Pdgfrl Platelet-derived growth factor receptor-like protein in Mus musculus [Q6PE55]

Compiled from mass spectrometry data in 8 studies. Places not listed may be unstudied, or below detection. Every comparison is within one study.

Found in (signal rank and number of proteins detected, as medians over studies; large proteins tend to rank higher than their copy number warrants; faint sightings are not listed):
• nucleus pulposus	#1000 of 4300 (1 study)
• cerebrospinal fluid	#1400 of 2100 (2 studies, 1300 to 1500)
• lung fibroblasts	#4000 of 7100 (1 study)

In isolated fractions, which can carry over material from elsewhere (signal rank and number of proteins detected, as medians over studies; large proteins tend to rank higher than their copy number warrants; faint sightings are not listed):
• pancreatic cancer cells, culture medium	#650 of 2800 (1 study)

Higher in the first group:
• low-quality vs standard-quality feeder layer, medium at 16 h [conditioned medium of lethally irradiated mouse 3T3-J2 fibroblast feeder cells]: 4.3× (n=3)
• trametinib plus nintedanib (3 days) vs untreated [secreted proteins in concentrated culture supernatant of mouse 9091 pancreatic cancer cells]: 3.1× (n=3)
• trametinib plus nintedanib (7 days) vs untreated [secreted proteins in concentrated culture supernatant of mouse 9091 pancreatic cancer cells]: 3.1× (n=3)
• Fbn1 G234D/G234D homozygous mutant vs wild type [secretome of cultured mouse dermal fibroblasts]: 2× (n=3)
• 32 °C vs 37 °C, both in 350 mOsm/l medium [quiescent primary lung fibroblasts from mice, grown to confluence in culture]: 2.1× (n=2)

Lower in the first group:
• BB94 vs DMSO [conditioned medium of cultured pancreatic cancer cells derived from KPCP mouse tumors]: 1.8× (n=3)